**LDBPK_160990 – Uncharacterized protein in Leishmania donovani**

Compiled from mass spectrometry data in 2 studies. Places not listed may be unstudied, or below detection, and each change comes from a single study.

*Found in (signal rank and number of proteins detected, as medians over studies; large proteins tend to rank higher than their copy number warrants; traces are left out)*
• axenic amastigotes; #1300 of 2500 (1 study)
• cultured cells; #3300 of 5800 (2 studies, 3200 to 3400)

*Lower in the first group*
• 48 h putrescine starvation vs putrescine-supplemented 0 h — Leishmania donovani ornithine decarboxylase deletion (del-odc) promastigotes — 1.5x (n=3)